Title: Mus musculus Villin-1 (Vil1) [Q62468]

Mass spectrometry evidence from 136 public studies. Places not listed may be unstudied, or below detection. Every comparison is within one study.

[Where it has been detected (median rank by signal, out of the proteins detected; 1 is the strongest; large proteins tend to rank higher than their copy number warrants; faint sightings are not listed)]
  small intestine epithelium — #26 of 4200 (2 studies, 14 to 39)
  jejunum — #31 of 4500 (4 studies, 17 to 120)
  small intestine — #34 of 5200 (3 studies, 4 to 64)
  colon epithelium (Mus musculus with Citrobacter rodentium) — #49 of 6300 (1 study)
  kidney tubules — #62 of 6100 (2 studies, 61 to 63)
  colonic mucus — #33 of 1500 (1 study)
  colon epithelial cells — #64 of 5800 (4 studies, 42 to 130)
  ileum — #36 of 1600 (3 studies, 28 to 36)
  intestinal villus — #31 of 1000 (1 study)
  colon tuft cells — #28 of 830 (1 study)
  ileum (Mus musculus with Schistosoma mansoni) — #32 of 1100 (1 study)
  intestinal organoids — #76 of 4600 (3 studies, 53 to 280)
  cecum — #75 of 4200 (1 study)
  intestine — #96 of 6000 (4 studies, 27 to 250)
  distal colon — #97 of 6000 (1 study)
  proximal colon — #100 of 5900 (1 study)
  kidney — #91 of 4600 (29 studies, middle half 78 to 160)
  colon absorptive progenitor cells — #64 of 1600 (1 study)
  colon enterocytes — #62 of 1500 (1 study)
  large intestine — #150 of 7300 (1 study)
  colon crypt stem cells — #69 of 1600 (1 study)
  colon secretory progenitor cells — #60 of 1100 (1 study)
  intestinal juice — #39 of 360 (1 study)
  kidney (Mus musculus with Mouse kidney parvovirus) — #95 of 2100 (1 study)
  kidney cortex — #90 of 1700 (2 studies, 68 to 110)
  intestinal epithelial cells — #190 of 7300 (1 study)
  colon (Mus musculus with Citrobacter rodentium) — #150 of 4700 (1 study)
  colon — #130 of 3300 (12 studies, middle half 110 to 190)
  feces (microbial community with Mus musculus) — #58 of 500 (4 studies, 30 to 310)
  Paneth cells — #180 of 4600 (1 study)
  Paneth cells (Mus musculus with Salmonella enterica) — #190 of 4600 (1 study)
  abscess interface (Mus musculus with Staphylococcus aureus) — #140 of 2200 (1 study)
  urine — #120 of 1300 (2 studies, 80 to 150)
  cecal submucosal edema — #200 of 2100 (1 study)
  feces — #140 of 990 (1 study)
  pancreatic islets — #370 of 5700 (6 studies, 290 to 930)
  RIL-175 cells — #230 of 1900 (1 study)
  kidney abscess (Mus musculus with Staphylococcus aureus) — #250 of 2100 (1 study)
  pancreatic cancer organoids — #410 of 5100 (1 study)
  gastric epithelial cells — #390 of 4400 (1 study)
  intestinal crypts — #390 of 3800 (2 studies, 320 to 460)
  glomerulus — #500 of 4200 (5 studies, 290 to 1700)
  feces (Mus musculus with microbial community) — #100 of 170 (1 study)
  cecal contents (microbial community with Mus musculus) — #430 of 1800 (1 study)
  glomeruli — #1000 of 9700 (1 study)
  AML12 cells — #700 of 4100 (3 studies, 110 to 750)
  Hepa 1-6 cells — #1000 of 6100 (2 studies, 730 to 1300)
  iKras PDAC cells — #980 of 5100 (1 study)
  intestinal crypt (Paneth cell-enriched) — #480 of 1000 (1 study)
  embryo — #1200 of 5400 (2 studies, 860 to 1500)
  hepatocellular carcinoma tumor — #630 of 1100 (1 study)
  kidney glomerulus — #1800 of 8800 (1 study)
  intestinal smooth muscle — #600 of 960 (1 study)
  stomach — #1700 of 7700 (3 studies, 1600 to 2800)
  pancreatic cancer cells — #1700 of 7100 (1 study)
  MII oocytes — #1800 of 5200 (2 studies, 860 to 2700)
  late 1-cell embryo — #2000 of 5200 (2 studies, 1200 to 2700)
  late 2-cell embryo — #2100 of 5200 (2 studies, 1000 to 3200)
  renal proximal tubule cells — #1400 of 2000 (1 study)
  lung adenocarcinoma cells — #2700 of 5500 (1 study)
  full-grown oocytes — #2400 of 4200 (1 study)
  NIH-3T3 cells — #2800 of 4900 (1 study)
  gonadal white adipocytes — #3900 of 7600 (1 study)
  forebrain — #3900 of 7600 (1 study)
  epididymal white adipose tissue — #3100 of 4800 (1 study)
  cortical cultures — #2900 of 4200 (1 study)
  pancreas — #3900 of 7400 (2 studies, 2900 to 5000)
  liver — #4000 of 7100 (3 studies, 1100 to 4400)
  spermatocytes — #4000 of 7000 (1 study)
  mini-oocytes — #3800 of 6000 (1 study)
  hepatoma cells — #4500 of 8600 (1 study)
  posterior presomitic mesoderm — #4600 of 7400 (1 study)
  somites — #5400 of 7800 (1 study)

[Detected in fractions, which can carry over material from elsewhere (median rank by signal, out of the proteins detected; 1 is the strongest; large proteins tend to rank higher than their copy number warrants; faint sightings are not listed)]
  intestinal organoids, mitochondria — #16 of 2700 (1 study)
  kidney, integral membranes — #28 of 1700 (1 study)
  small intestine, extracellular vesicles — #45 of 900 (1 study)
  kidney, extracted fraction — #93 of 2300 (1 study)
  intestine, integral membranes — #89 of 1900 (1 study)
  kidney, nuclear extract — #310 of 7200 (1 study)
  8661 pancreatic cancer cells, culture medium — #320 of 2600 (1 study)
  kidney tubular epithelial cells, mitochondria — #260 of 1400 (1 study)
  iKras PDAC cells, OOPS organic phase — #650 of 2800 (1 study)

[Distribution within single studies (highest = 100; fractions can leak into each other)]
  kidney 100, spleen 27, cerebellum 25, skeletal muscle 24, down to liver 13
  kidney 100, brain 8, liver 8
  intestinal villus 100, intestinal crypt (Paneth cell-enriched) 7, intestinal smooth muscle 5
  kidney 100, spleen 1
  kidney 100, liver 12, brain 10
  kidney 100, small intestine 72, large intestine 51, stomach 3, down to liver 1

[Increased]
  24 h starvation vs untreated, in cultured Kras-driven mouse cancer cells (PMXS vector control line): 1.4-fold (n=3)
  C. rodentium-attached vs non-attached cells, wild-type infection at 6 dpi, in EpCAM+ colonic epithelial cells sorted from distal colon of C57BL/6 mice: 1.6-fold (n=3)
  2'-fucosyllactose supplementation vs none, both on a high-fat diet, in faeces of mice: 2.3-fold (n=9)
  120 h vs 0 h, in mouse embryonic stem cell-derived gastruloids: 7.2-fold (n=3)
  48 h vs 0 h, in mouse embryonic stem cell-derived gastruloids: 7.1-fold (n=3)
  72 h vs 0 h, in mouse embryonic stem cell-derived gastruloids: 7-fold (n=3)
  96 h vs 0 h, in mouse embryonic stem cell-derived gastruloids: 8.5-fold (n=3)
  differentiated enterocyte-like state (Wnt inhibition with IWP-2) vs crypt-like state (Wnt stimulation with CHIR99021), in mini-gut organoids grown from mouse Lgr5+ intestinal stem cells in Matrigel: 2.3-fold (n=3)
  differentiated enterocyte-like state (Wnt inhibition with IWP-2) vs crypt-like state (Wnt stimulation with CHIR99021), in culture medium of mini-gut organoids grown from mouse Lgr5+ intestinal stem cells: 2.4-fold (n=2)
  differentiated (Wnt inhibition, IWP-2) vs crypt-like (Wnt stimulation, CHIR99021), in mini-gut organoids grown in Matrigel from mouse Lgr5+ intestinal stem cells: 2.3-fold (n=3)
  4-OHT-induced Cdk8 deletion (Cdk8/19 knockout) vs ethanol vehicle, in small intestinal organoids from VillinCreER T2 Cdk8 flox/flox Cdk19 knockout mice: 1.5-fold (n=3)
  4 weeks vs 1 week of age, in kidney of C57BL/6J mice: 2.8-fold (n=10)
  hepatocyte Tsc1 knockout vs wild type, in livers of adult female mice after 24 h fasting: 1.3-fold (n=4)
  hepatocyte-specific Atg7 knockout vs control, in cytoplasmic fraction of livers from 3-month-old C57BL/6 mice: 5.5-fold
  high-fat diet vs normal chow diet, in liver of mice: 1.5-fold (n=8)
  postnatal day 5 vs day 2, in oocytes isolated from mouse ovaries: 2.8-fold (n=6)
  postnatal day 10 vs day 5, in oocytes isolated from mouse ovaries: 1.5-fold (n=6)

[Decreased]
  trametinib plus nintedanib (3 days) vs untreated, in secreted proteins in concentrated culture supernatant of mouse 9091 pancreatic cancer cells: 4.9-fold (n=3)
  trametinib plus nintedanib (7 days) vs untreated, in secreted proteins in concentrated culture supernatant of mouse 9091 pancreatic cancer cells: 4.6-fold (n=3)
  wild-type C. rodentium-attached cells (6 dpi) vs uninfected, in EpCAM+ colonic epithelial cells sorted from distal colon of C57BL/6 mice: 1.7-fold (n=3)
  CRM12 C. rodentium-attached cells (6 dpi) vs uninfected, in EpCAM+ colonic epithelial cells sorted from distal colon of C57BL/6 mice: 1.8-fold (n=3)
  high-fat diet vs control diet, in faeces of mice: 3.4-fold (n=9)
  wild-type Citrobacter rodentium infection vs uninfected, in intestinal epithelial cells isolated from the colon of mice: 1.4-fold (n=2)
  unilateral ureteral obstruction vs sham operation, in kidney of adult mice: 6-fold (n=5)
  4F mini-oocytes (day 21) vs in vivo fully grown oocytes, in oocyte-like cells (mini-oocytes) induced in culture from mouse embryonic stem cells vs fully grown oocytes collected from ovaries of mice: 2.1-fold (n=3)
  8F mini-oocytes (day 21) vs in vivo fully grown oocytes, in oocyte-like cells (mini-oocytes) induced in culture from mouse embryonic stem cells vs fully grown oocytes collected from ovaries of mice: 2.2-fold (n=3)
  Erk1 R84S vs wild-type Erk1, day 3, in NIH3T3 mouse fibroblast stable clones expressing human Erk1: 2.2-fold (n=3)
  Erk1 R84H vs wild-type Erk1, day 3, in NIH3T3 mouse fibroblast stable clones expressing human Erk1: 2.5-fold (n=3)
  day 3 vs day 1 after plating, Erk1 R84S, in NIH3T3 mouse fibroblast stable clones expressing human Erk1: 3-fold (n=3)
  day 3 vs day 1 after plating, Erk1 R84H, in NIH3T3 mouse fibroblast stable clones expressing human Erk1: 4.7-fold (n=3)
  beta-cell Vps41 knockout vs floxed control, in pancreatic islets of female mice: 1.8-fold (n=3)
  round spermatids vs late diplotene spermatocytes, in sorted male germ cells from mouse testis: 1.7-fold (n=3)
  zygotene vs leptotene spermatocytes, in sorted male germ cells from mouse testis: 2.5-fold (n=3)

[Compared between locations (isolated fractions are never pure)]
  abscess interface vs cortex, 10 days post infection, in Mus musculus: 36-fold lower (n=2)
  FnBPA5-positive vs FnBPA5-negative regions, in Salmonella-infected cecal mucosa of adult C57BL/6 mice, laser-capture microdissected, day 3 after infection: 2.5-fold lower (n=4)
  tuft cells vs secretory progenitors and deep crypt secretory cells, in Mus musculus: 1.9-fold higher (n=3)
  cTECs vs mTECs, in Mus musculus: 2.9-fold lower (n=3)
  crypt region (Paneth cell-enriched) vs villi, in laser-capture microdissected regions of mouse small intestine: 12-fold lower (n=3)
  kidney vs liver, in Mus musculus ribosomes: quantified only in Kidney (n=4)
  kidney vs brain, in Mus musculus: 12-fold higher (n=2)
  kidney vs brain, in Mus musculus: 10-fold higher (n=2)
  kidney vs liver, ZT7, in Mus musculus nuclear extract: quantified only in Kidney ZT7 (n=3)
  kidney vs liver, ZT10, in Mus musculus nuclear extract: 250-fold higher (n=3)
  abscess vs cortex, 4 days post infection, in Mus musculus: 4.3-fold lower (n=3)
  abscess vs cortex, 10 days post infection, in Mus musculus: 69-fold lower (n=2)
  Lgr5-high cells vs Lgr5-low cells, in Mus musculus: 1.7-fold lower (n=12)
  liver vs kidney, in Mus musculus: 7.1-fold lower (n=4)
  lung vs kidney, in Mus musculus: quantified only in kidney (n=3)
  lung vs liver, ZT10, in Mus musculus nuclear extract: 61-fold higher (n=3)
  epithelial cell-enriched fraction vs whole jejunum tissue, in Mus musculus: 2.3-fold higher (n=9)